Tbc1d25 TBC1 domain family member 25, Mus musculus

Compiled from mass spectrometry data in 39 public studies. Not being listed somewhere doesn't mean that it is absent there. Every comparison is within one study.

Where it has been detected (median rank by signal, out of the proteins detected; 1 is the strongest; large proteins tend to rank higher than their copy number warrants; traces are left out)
rod photoreceptors [#500 of 1100 (1 study)]
visceral adipose tissue [#2400 of 8700 (1 study)]
subcutaneous adipose tissue [#2500 of 8700 (1 study)]
activated CD4+ T cells [#2900 of 4800 (1 study)]
midbrain [#3000 of 5100 (1 study)]
cerebellum [#3300 of 5500 (1 study)]
immortalized bone marrow-derived macrophages [#3300 of 5100 (1 study)]
brown adipose tissue [#4100 of 7900 (1 study)]
spermatocytes [#3900 of 7000 (1 study)]
activated B cells [#4100 of 7800 (2 studies, 4000 to 4300)]
spermatogonia [#4100 of 7300 (1 study)]
striatum [#4200 of 7000 (2 studies, 2700 to 5600)]
bone marrow-derived macrophages [#4200 of 7000 (2 studies, 3900 to 4500)]
cortical neurons [#4400 of 7000 (2 studies, 3400 to 5400)]
CD8+ T cells [#4600 of 7300 (2 studies, 4300 to 5000)]
embryonic fibroblasts [#4600 of 7300 (2 studies, 4500 to 4800)]
B cells [#4800 of 7500 (1 study)]
ML-1 cells [#4600 of 7000 (1 study)]
Th2 cells [#4800 of 7200 (1 study)]
primary neurons [#5400 of 9200 (1 study)]
bone marrow inflammatory monocytes [#4600 of 6700 (1 study)]
T cells [#5000 of 7400 (1 study)]
posterior presomitic mesoderm [#5200 of 7800 (1 study)]
blood progenitor cells [#5400 of 8300 (1 study)]
B16-F10 cells [#5100 of 7400 (1 study)]
testis [#5600 of 8900 (2 studies, 4700 to 6600)]
embryonic stem cells [#5200 of 7700 (2 studies, 5000 to 5500)]
brain [#6500 of 9900 (1 study)]

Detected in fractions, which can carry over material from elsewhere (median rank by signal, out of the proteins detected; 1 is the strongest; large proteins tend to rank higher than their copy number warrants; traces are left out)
bone marrow, cytoplasm [#1800 of 7300 (1 study)]

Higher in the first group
primary CD4+ T cells from mice transduced with an empty vector; CD3/CD28 activation for 48 h vs non-stimulated, empty vector: 1.5x (n=4)
CD8+ T cells from wild-type mice; CD3/CD28 stimulation for 48 h vs not stimulated, Foxk1 knockout: 2.4x (n=4)
mouse embryonic stem cell-derived gastruloids; 72 h vs 0 h: 1.6x (n=3)
sorted male germ cells from mouse testis; round spermatids vs late diplotene spermatocytes: 3.9x (n=3)

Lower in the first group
whole aorta of Srf-floxed mice treated with tamoxifen; smooth muscle Srf knockout vs Cre-negative control: 1.9x (n=6)
sorted male germ cells from mouse testis; zygotene vs leptotene spermatocytes: 3.4x (n=3)

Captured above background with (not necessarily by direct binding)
streptavidin pull-downs of V5-FZD4-BioID from mouse bEnd.3 brain endothelial cells vs streptavidin pull-downs of GFP-BioID from mouse bEnd.3 brain endothelial cells; FZD4-BioID pull-down vs GFP-BioID pull-down: quantified only in FZD4 bait (n=2)

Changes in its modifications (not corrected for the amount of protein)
S560 phosphorylation (A1A5B6): quiescent primary lung fibroblasts from mice, grown to confluence in culture; 32 °C vs 37 °C, both in 350 mOsm/l medium: 1.4x higher (n=2)